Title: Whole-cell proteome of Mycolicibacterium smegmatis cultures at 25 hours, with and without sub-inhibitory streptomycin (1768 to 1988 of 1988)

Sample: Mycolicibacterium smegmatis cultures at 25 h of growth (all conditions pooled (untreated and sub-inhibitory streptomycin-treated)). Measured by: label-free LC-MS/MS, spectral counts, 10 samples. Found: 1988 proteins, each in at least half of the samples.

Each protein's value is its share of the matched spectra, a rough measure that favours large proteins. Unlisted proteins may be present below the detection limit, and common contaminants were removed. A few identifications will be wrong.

gene,protein_name,amount (ppm),seen_in
MSMEG_1180,N-carbamoyl-L-amino acid hydrolase,61,7/10
MSMEG_5867,nuclear transport factor 2 (NTF2) domain superfamily protein,61,7/10
MSMEG_2225,"transcriptional regulator, TetR family protein",60,7/10
MSMEG_6692,putative glutamine-binding periplasmic protein,60,6/10
vapB,Antitoxin VapB,60,7/10
MSMEG_3873,cobalamin biosynthesis protein cobIJ,60,7/10
MSMEG_2279,3-hydroxyacyl-CoA dehydrogenase type-2,60,7/10
MSMEG_0688,aspartate aminotransferase,60,6/10
MSMEG_3515,3-alpha-(or 20-beta)-hydroxysteroid dehydrogenase,60,6/10
MSMEG_4303,methyltransferase,60,7/10
MSMEG_4653,"AP endonuclease, family protein 2 superfamily protein",60,7/10
MSMEG_5120,Transcriptional regulator,60,6/10
MSMEG_3449,DNA-binding protein,60,6/10
MSMEG_2164,"transcriptional regulator, putative",60,7/10
obg,GTPase Obg,60,6/10
MSMEG_4966,CalU12 protein,60,6/10
MSMEG_3750,inorganic polyphosphate/ATP-NAD kinase (Poly(P)/ATP NADkinase),60,6/10
MSMEG_0934,Histidine kinase,59,6/10
MSMEG_4695,protozoan/cyanobacterial globin family protein,59,7/10
MSMEG_0501,glucosamine-6-phosphate deaminase 1,59,7/10
MSMEG_0679,DUF7159 domain-containing protein,59,7/10
MSMEG_2197,FAD-dependent oxidoreductase 2 FAD binding domain-containing protein,58,7/10
mgtE,magnesium transporter,58,7/10
MSMEG_5634,Toxin,58,7/10
MSMEG_5054,"ABC transporter, quaternary amine uptake transporter (QAT) family protein, substrate-binding protein",58,7/10
MSMEG_2116,"PTS system, glucose-specific IIBC component",58,7/10
MSMEG_6388,probable arabinosyltransferase B,58,7/10
MSMEG_5493,acetyl-/propionyl-coenzyme A carboxylase alpha chain,58,7/10
ipdE2,Acyl-CoA dehydrogenase IpdE2,58,5/10
MSMEG_3558,carboxymethylenebutenolidase,58,6/10
MSMEG_4118,acyl-CoA dehydrogenase,58,7/10
MSMEG_6592,short-chain dehydrogenase/reductase SDR,58,7/10
MSMEG_3506,"putative amino acid decarboxylase, Pyridoxal-dependent protein",58,7/10
MSMEG_4064,zinc-binding alcohol dehydrogenase,58,6/10
folB,dihydroneopterin aldolase,57,6/10
MSMEG_1782,"Oxidoreductase, short chain dehydrogenase/reductase family protein",57,6/10
catA,"catechol 1,2-dioxygenase",57,5/10
MSMEG_6730,putative oxidoreductase YdbC,53,6/10
cysD,"sulfate adenylyltransferase, small subunit",53,5/10
MSMEG_0502,Glucosidase,52,5/10
MSMEG_6236,"two-component system, regulatory protein",52,6/10
MSMEG_0134,virulence factor Mce family protein,52,5/10
MSMEG_5267,glutaryl-CoA dehydrogenase,51,5/10
MSMEG_0976,Uncharacterized protein,51,6/10
MSMEG_0383,conserved hypothetical protein,51,6/10
MSMEG_2444,dienelactone hydrolase family protein,51,6/10
MSMEG_5835,KsdD-like steroid dehydrogenase MSMEG_5835,51,6/10
MSMEG_2038,"Monooxygenase, flavin-binding family protein",51,6/10
MSMEG_2156,NmrA-like domain-containing protein,51,6/10
MSMEG_2726,glutamate permease,51,6/10
mftB,Peptide chaperone MftB,51,6/10
MSMEG_1639,Uncharacterized protein,51,6/10
MSMEG_0480,"transcriptional regulator, GntR family protein",51,6/10
MSMEG_2962,protein-export membrane protein SecF,51,6/10
MSMEG_6019,ABC-type sugar transport system ATPase component,51,6/10
MSMEG_1725,Transposase,51,5/10
MSMEG_1295,transthyretin,50,6/10
MSMEG_3677,serine/threonine protein kinase,50,6/10
MSMEG_2571,"cupin 2, conserved barrel",50,5/10
MSMEG_2476,MarR family protein transcriptional regulatory protein,50,5/10
MSMEG_5931,short chain dehydrogenase,50,5/10
MSMEG_3244,Uncharacterized protein,50,5/10
MSMEG_5644,membrane protein,50,6/10
glmS,Glutamine--fructose-6-phosphate aminotransferase [isomerizing],50,6/10
MSMEG_1291,putative oxidoreductase,50,6/10
MSMEG_1629,Uncharacterized protein,50,5/10
MSMEG_1286,sulfatase family protein,50,5/10
gdh,NAD-specific glutamate dehydrogenase,50,5/10
MSMEG_3225,ferredoxin-dependent glutamate synthase 1,49,6/10
tatB,Sec-independent protein translocase protein TatB,49,6/10
MSMEG_3630,"transcriptional repressor, CopY family protein",49,6/10
MSMEG_5545,formamidopyrimidine-DNA glycosylase,49,6/10
selA,L-seryl-tRNA selenium transferase,49,6/10
MSMEG_4145,cupin 2 protein,49,6/10
MSMEG_4572,"DNA polymerase III, delta subunit",49,5/10
MSMEG_4042,"transcriptional regulator, GntR family protein",49,6/10
MSMEG_0982,immunogenic protein,49,6/10
MSMEG_0152,Alanine dehydrogenase/pyridine nucleotide transhydrogenase,49,6/10
MSMEG_4484,putative conserved transmembrane protein,49,6/10
MSMEG_4195,Uncharacterized protein,49,6/10
MSMEG_0121,rhamnolipids biosynthesis 3-oxoacyl-[acyl-carrier-protein] reductase,49,5/10
MSMEG_4494,Cytidine deaminase,49,6/10
fbiB,Bifunctional F420 biosynthesis protein FbiB,49,6/10
MSMEG_5898,virulence factor Mce family protein,49,5/10
MSMEG_6483,methyltransferase type 11,49,6/10
MSMEG_6273,integral membrane protein,49,6/10
ctaD,"cytochrome c oxidase, subunit I",49,6/10
MSMEG_0424,Hsp20/alpha crystallin family protein,49,5/10
MSMEG_5401,Polyketide cyclase / dehydrase and lipid transport,49,6/10
MSMEG_1375,"Tagatose-1,6-bisphosphate aldolase GatY",48,5/10
MSMEG_1577,tRNA threonylcarbamoyladenosine biosynthesis protein TsaE,48,6/10
MSMEG_2046,GlcNAc-PI de-N-acetylase family protein,48,6/10
MSMEG_6049,secreted protein,48,6/10
pcaC,4-carboxymuconolactone decarboxylase domain protein,48,5/10
MSMEG_1158,5-oxovalerate dehydrogenase,48,6/10
MSMEG_2963,"bacterial extracellular solute-binding protein, family protein 5",48,5/10
MSMEG_3336,Hydrolase,48,6/10
MSMEG_1811,Nucleoside triphosphate pyrophosphatase,48,6/10
MSMEG_3807,TetR-type regulator,48,6/10
htpX,Protease HtpX homolog,48,6/10
MSMEG_0387,Rmt2 protein,48,5/10
MSMEG_3376,beta-lactamase,48,5/10
MSMEG_4113,acyl-CoA dehydrogenase,48,6/10
MSMEG_4663,protein IolB,48,6/10
MSMEG_4489,Uncharacterized protein,48,6/10
MSMEG_2947,polyketide cyclase,47,6/10
MSMEG_1114,short chain dehydrogenase,47,6/10
MSMEG_3918,Uncharacterized protein,47,6/10
MSMEG_4731,acyl-CoA synthase,47,6/10
MSMEG_6305,Uncharacterized protein,47,6/10
MSMEG_1245,phosphoadenosine phosphosulfate reductase,47,6/10
MSMEG_3982,acyl-CoA dehydrogenase,47,6/10
MSMEG_2923,dehydrogenase/reductase SDR family protein member 1,46,6/10
hisI,Phosphoribosyl-AMP cyclohydrolase,46,6/10
MSMEG_5010,Smu12A,46,6/10
MSMEG_5649,acyl-CoA synthase,46,6/10
hisH,"imidazole glycerol phosphate synthase, glutamine amidotransferase subunit",46,6/10
MSMEG_3119,"ABC transporter, ATP-binding subunit",46,6/10
rbsR,ribose operon repressor,46,6/10
MSMEG_0845,multisubunit Na+/H+ antiporter,46,6/10
MSMEG_2929,thioesterase family protein,46,6/10
MSMEG_6481,Prenyltransferase,46,6/10
MSMEG_0665,"sarcosine oxidase subunit beta, putative",46,6/10
MSMEG_0093,Putative S-adenosyl-L-methionine-dependent methyltransferase MSMEG_0093,46,5/10
MSMEG_2736,GTP-binding protein,46,5/10
MSMEG_2361,phosphoribosylglycinamide formyltransferase,46,6/10
espG1,ESX-1 secretion-associated protein EspG1,41,5/10
MSMEG_2262,,40,5/10
MSMEG_3216,peroxiredoxin Q,40,5/10
MSMEG_4698,Thioesterase,39,5/10
otsB,trehalose-phosphatase,39,5/10
MSMEG_2642,DUF2277 domain-containing protein,39,5/10
ftsE,cell division ATP-binding protein FtsE,39,5/10
MSMEG_0135,virulence factor Mce family protein,39,5/10
MSMEG_6366,"O-antigen export system, ATP-binding protein",39,5/10
MSMEG_5896,virulence factor Mce family protein,39,5/10
MSMEG_6183,serine protease,39,5/10
MSMEG_1001,"Acetyltransferase, gnat family protein, putative",38,5/10
MSMEG_5065,Mg/Co/Ni transporter MgtE,38,5/10
MSMEG_0270,aminoglycoside phosphotransferase,38,5/10
MSMEG_3571,thioesterase family protein,38,5/10
MSMEG_0975,CobQ/CobB/MinD/ParA nucleotide binding domain-containing protein,38,5/10
MSMEG_6268,putative ScnB protein,38,5/10
MSMEG_0203,"IS1096, tnpR protein",38,5/10
recX,Regulatory protein RecX,38,5/10
derK,D-erythrulose kinase,38,5/10
fbiD,Phosphoenolpyruvate guanylyltransferase,38,5/10
MSMEG_4762,ABC transporter binding protein,37,5/10
MSMEG_4143,DUF1330 domain-containing protein,37,5/10
MSMEG_1855,"tetratricopeptide repeat protein, putative",37,5/10
MSMEG_0411,acyl-CoA synthase,37,5/10
MSMEG_1204,3-oxoacyl-[acyl-carrier-protein] synthase 2,37,5/10
MSMEG_4273,integral membrane protein,37,5/10
MSMEG_3251,branched-chain amino acid ABC transporter ATP-binding protein,37,5/10
MSMEG_5895,virulence factor mce family protein,37,5/10
MSMEG_4770,Twin-arginine translocation pathway signal,37,5/10
ppc,Phosphoenolpyruvate carboxylase,37,5/10
MSMEG_6381,DUF1023 domain-containing protein,37,5/10
MSMEG_2431,amidohydrolase 3,37,5/10
MSMEG_3882,glyoxalase family protein,37,5/10
MSMEG_6438,Histone-like protein Hns,37,5/10
MSMEG_1226,sulfatase-modifying factor 1,37,5/10
MSMEG_3400,glutamyl-tRNA(Gln) amidotransferase subunit A,37,5/10
MSMEG_0986,RemM protein,37,5/10
MSMEG_0291,"Dioxygenase, TauD/TfdA family protein",37,5/10
MSMEG_5236,dienelactone hydrolase family protein,37,5/10
MSMEG_5886,enoyl-CoA hydratase,37,5/10
MSMEG_3980,"transcriptional regulator, GntR family protein",37,5/10
MSMEG_5924,Lipoprotein LpqN,36,5/10
MSMEG_6240,VWA containing CoxE-like protein,36,5/10
MSMEG_2790,Exported alanine and valine rich protein,36,5/10
MSMEG_0296,"transcriptional regulator, MarR family protein",36,5/10
sun,ribosomal RNA small subunit methyltransferase B,36,5/10
PE35,Uncharacterized PE family protein PE35,36,5/10
MSMEG_0109,,36,5/10
MSMEG_1566,oxidoreductase,36,5/10
MSMEG_1097,"glycosyl transferase, group 2 family protein",36,5/10
recR,Recombination protein RecR,35,5/10
mycP1,Mycosin-1,35,5/10
mimR,Propane 2-monooxygenase operon transcriptional activator MimR,35,5/10
gtf1,putative glycosyl transferase,35,5/10
MSMEG_5851,putative esterase superfamily protein,35,5/10
MSMEG_1191,DUF5652 domain-containing protein,35,5/10
MSMEG_0737,dehydrogenase,35,5/10
MSMEG_4811,Uncharacterized protein,35,5/10
MSMEG_5803,Uncharacterized protein,35,5/10
MSMEG_4849,carveol dehydrogenase,35,5/10
MSMEG_6258,nitroreductase family protein,35,5/10
MSMEG_5894,Mammalian cell entry protein,35,5/10
MSMEG_2194,MerR-family protein transcriptional regulator,35,5/10
MSMEG_6778,Secreted protein,35,5/10
MSMEG_0685,"Oxidoreductase, molybdopterin-binding subunit",35,5/10
MSMEG_2789,"Acetyltransferase, GNAT family protein",35,5/10
MSMEG_2132,acyl carrier protein Acp,35,5/10
MSMEG_1929,Uncharacterized protein,35,5/10
nrdB,R2-like ligand binding oxidase,35,5/10
MSMEG_2019,short-chain dehydrogenase/reductase SDR,35,5/10
MSMEG_3020,DUF3097 domain-containing protein,35,5/10
MSMEG_0546,Methyltransferase type 12 domain-containing protein,35,5/10
MSMEG_5616,glyoxalase/bleomycin resistance protein/dioxygenase,35,5/10
egtE,Probable hercynylcysteine sulfoxide lyase,35,5/10
MSMEG_4076,butyryl-CoA dehydrogenase,35,5/10
MSMEG_2417,"Metal-binding protein, possibly nucleic-acid binding protein",35,5/10
MSMEG_3817,DUF402 domain-containing protein,35,5/10
ipdE1,Acyl-CoA dehydrogenase IpdE1,34,5/10
MSMEG_4252,Polyketide cyclase / dehydrase and lipid transport,34,5/10
MSMEG_2112,secreted protein,34,5/10
MSMEG_0466,Metallopeptidase DUF4344,34,5/10
MSMEG_6327,cytidine and deoxycytidylate deaminase family protein,34,5/10
MSMEG_4172,D-ribose-binding periplasmic protein RbsB,34,5/10
MSMEG_3215,"ABC-type molybdenum transport system, ATPase component/photorepair protein PhrA",34,5/10
MSMEG_1910,muconate cycloisomerase,34,5/10
MSMEG_2548,3-oxoacyl-[acyl-carrier-protein] reductase,34,5/10
ggt,gamma-glutamyltransferase,34,5/10
cobF,precorrin-6A synthase (deacetylating),34,5/10
MSMEG_5775,LytR/CpsA/Psr family protein,34,5/10
nucS,Endonuclease NucS,34,5/10
MSMEG_1921,SEC-C motif domain protein,34,5/10
MSMEG_3114,Photosystem I assembly BtpA,34,5/10
MSMEG_1363,Glucokinase,34,5/10
MSMEG_6744,oxidoreductase FAD/NAD,34,5/10